# Mus musculus Uncharacterized protein C1orf50 homolog (Q5EBG8)

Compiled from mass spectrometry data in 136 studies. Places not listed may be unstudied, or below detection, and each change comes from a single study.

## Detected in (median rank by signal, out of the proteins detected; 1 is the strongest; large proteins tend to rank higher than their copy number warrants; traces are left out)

• liver: #1600 of 5000 (64 studies, middle half 1300 to 2100)
• mini-oocytes: #2200 of 6000 (1 study)
• C2C12 myotubes: #1800 of 3600 (1 study)
• heart: #2400 of 4600 (5 studies, 1900 to 3400)
• retinal progenitor cells: #2400 of 4700 (1 study)
• full-grown oocytes: #2300 of 4200 (1 study)
• hepatocytes: #2700 of 5300 (4 studies, 320 to 3700)
• right ventricle: #2600 of 4900 (1 study)
• round spermatids: #2900 of 6100 (2 studies, 2800 to 3100)
• lens: #2100 of 3100 (2 studies)
• muscle: #2200 of 3500 (1 study)
• blastocyst: #2400 of 4200 (1 study)
• large intestine: #3200 of 7300 (1 study)
• NIH-3T3 cells: #2500 of 4400 (2 studies, 2400 to 2700)
• MIN6 cells: #3500 of 8300 (1 study)
• pluripotent stem cells: #3300 of 7000 (1 study)
• spermatocytes: #3300 of 7000 (1 study)
• spermatogonia: #3400 of 7300 (1 study)
• kidney tubules: #3300 of 6600 (1 study)
• embryo: #3100 of 5700 (1 study)
• forearm bone: #3300 of 6400 (1 study)
• kidney: #3400 of 6700 (8 studies, middle half 2700 to 4200)
• gonadal adipose tissue: #3400 of 6400 (1 study)
• embryonic stem cells: #3400 of 6200 (10 studies, middle half 3000 to 3800)
• B cells: #3800 of 7500 (1 study)
• cerebral cortex: #3900 of 7000 (3 studies, 3300 to 4500)
• hippocampus: #3800 of 6600 (3 studies, 3200 to 5100)
• intestine: #4100 of 7800 (2 studies, 3900 to 4200)
• neuroblastoma tumor: #4200 of 8200 (2 studies, 2700 to 5800)
• Hepa 1-6 cells: #4200 of 7800 (1 study)
• posterior presomitic mesoderm: #4100 of 7400 (1 study)
• peritoneal macrophages: #3900 of 6800 (1 study)
• CD4+ T cells: #3700 of 6100 (1 study)
• blood progenitor cells: #4400 of 8300 (1 study)
• femur: #3900 of 6200 (1 study)
• cortical neurons: #4600 of 8600 (1 study)
• skin fibroblasts: #3700 of 5400 (1 study)
• CD8+ T cells: #4400 of 7500 (2 studies, 3800 to 5000)
• ovary: #3900 of 5900 (1 study)
• stomach: #4300 of 7100 (1 study)
• spleen: #4800 of 8500 (2 studies, 3800 to 5800)
• anterior presomitic mesoderm: #4500 of 7500 (1 study)
• head: #4000 of 5800 (1 study)
• subcutaneous white adipose tissue: #4400 of 7100 (2 studies, 3500 to 5300)
• N9 microglia: #4200 of 6300 (1 study)
• embryonic fibroblasts: #4700 of 7700 (1 study)
• somites: #4800 of 7500 (1 study)
• jejunum: #4900 of 7600 (2 studies, 3200 to 6600)
• colon epithelial cells: #4700 of 6800 (1 study)
• hippocampal neurons: #5100 of 8000 (1 study)
• T cells: #5100 of 7400 (1 study)
• brain: #5700 of 8300 (3 studies, 4300 to 6300)
• glomeruli: #6200 of 9700 (1 study)

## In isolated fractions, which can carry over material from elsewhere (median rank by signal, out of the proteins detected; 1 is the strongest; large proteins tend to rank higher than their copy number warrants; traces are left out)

• liver, nuclear extract: #630 of 6500 (1 study)
• kidney, nuclear extract: #1800 of 7200 (1 study)
• liver, cytoplasm: #1800 of 6600 (1 study)

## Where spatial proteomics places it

• cytosol: E14TG2a cells
• cytoplasm: liver

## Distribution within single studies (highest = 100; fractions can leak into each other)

• liver 100, kidney 35, brain 24
• liver 100, kidney 30, large intestine 19, skeletal muscle 18, down to brain 7
• fractions of neural stem cells: cytosol 100, whole 49, nucleus 14

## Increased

• activated vs naive — primary B cells from mouse lymph nodes — 3.7x (n=3)
• blastocyst vs full-grown oocyte — blastocysts from C57BL/6J female x PWK/PhJ male mice, cultured in vitro from 8-cell embryos vs full-grown oocytes of C57BL/6J female mice — quantified only in Blastocyst (n=2)
• CD3/CD28 activation for 48 h vs non-stimulated, empty vector — primary CD4+ T cells from mice transduced with an empty vector — 2x (n=4)
• high-fat diet-induced obesity vs chow-fed control — inguinal white adipose tissue of adult male C57BL/6J mice — 3.5x (n=5)
• 30% caloric restriction vs ad libitum feeding, both with vehicle — kidney of adult male C57Bl6 mice — quantified only in restriction + vehicle (n=5)
• 4 weeks vs 1 week of age — kidney of C57BL/6J mice — 1.7x (n=10)
• UCP1/SUCNR1 double knockout vs UCP1 knockout, both on Western diet — liver of mice on Western diet — 1.4x
• IL-4 vs untreated — cultured primary mouse mast cells — 1.7x (n=4)
• IgE and IL-4 vs untreated — cultured primary mouse mast cells — 2.2x (n=4)
• IL-4 and IL-33 vs untreated — cultured primary mouse mast cells — 1.6x (n=4)
• siRNA knockdown vs negative control siRNA — cultured NG2-positive pericytes from mouse skin — 1.5x (n=3)
• round spermatids vs late diplotene spermatocytes — sorted male germ cells from mouse testis — 1.8x (n=3)
• cold (5 °C) vs thermoneutral (30 °C), 3 weeks — subcutaneous white adipose tissue of male C57BL/6J mice — 1.8x (n=5)

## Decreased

• anti-CD40 (40 h) vs naive — B cells purified from lymph nodes of adult C57BL/6 mice — 2.5x (n=3)
• anti-CD40 + IL-4 (40 h) vs naive — B cells purified from lymph nodes of adult C57BL/6 mice — 2.4x (n=3)
• anti-IgM + anti-CD40 + IL-4 (40 h) vs naive — B cells purified from lymph nodes of adult C57BL/6 mice — 1.7x (n=3)
• 48 h of epiblast-like cell induction vs untreated — mouse embryonic stem cells (E14TG2a) differentiated towards epiblast-like cells — 1.8x (n=4)
• 72 h of epiblast-like cell induction vs untreated — mouse embryonic stem cells (E14TG2a) differentiated towards epiblast-like cells — 2.6x (n=4)
• wild-type Citrobacter rodentium infection vs uninfected — intestinal epithelial cells isolated from the colon of mice — 1.5x (n=2)
• CCl4 vs olive oil control — liver of male C57BL/6 mice — 1.4x (n=3)
• liver-specific Lonp1 knockout vs wild type — liver of mice — 1.8x (n=3)
• 32 °C vs 37 °C, both in 350 mOsm/l medium — quiescent primary lung fibroblasts from mice, grown to confluence in culture — 1.3x (n=2)
• cycloheximide vs control — mouse NIH/3T3 fibroblasts — 3.9x (n=4)
• 24 h 2D culture of primary hepatocytes vs whole liver — primary hepatocytes isolated from liver of adult male C57BL/6NTac mice and 2D-cultured vs liver of adult male C57BL/6NTac mice — 2.9x (n=8)
• zygotene vs leptotene spermatocytes — sorted male germ cells from mouse testis — 2x (n=3)

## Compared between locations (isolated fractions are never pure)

• kidney vs brain — Mus musculus — 1.4x higher (n=2)
• kidney vs liver, ZT4 — Mus musculus nuclear extract — 4.2x lower (n=3)
• kidney vs liver, ZT7 — Mus musculus nuclear extract — 4.6x lower (n=3)
• kidney vs liver, ZT10 — Mus musculus nuclear extract — 5.5x lower (n=3)
• liver vs brain — Mus musculus — 4.2x higher (n=2)
• lung vs liver, ZT7 — Mus musculus nuclear extract — 12x lower (n=3)
• lung vs liver, ZT10 — Mus musculus nuclear extract — 12x lower (n=3)
• nucleus vs whole cell input — mouse neural stem cells — 2.6x lower (n=4)
• nucleus vs cytosol — mouse neural stem cells — 5.2x lower (n=4)